ATP synthase subunit beta (LOC100196679) in Salmo salar

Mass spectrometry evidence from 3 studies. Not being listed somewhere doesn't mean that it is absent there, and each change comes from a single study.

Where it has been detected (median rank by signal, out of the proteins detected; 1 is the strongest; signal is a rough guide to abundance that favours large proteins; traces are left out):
optic tectum — #10 of 9400 (1 study)
cerebellum — #12 of 9300 (1 study)
medulla oblongata — #13 of 9100 (1 study)
telencephalon — #14 of 9700 (1 study)
pituitary gland — #22 of 9400 (1 study)
skin mucus — #54 of 860 (1 study)
foodcrust — #36 of 190 (1 study)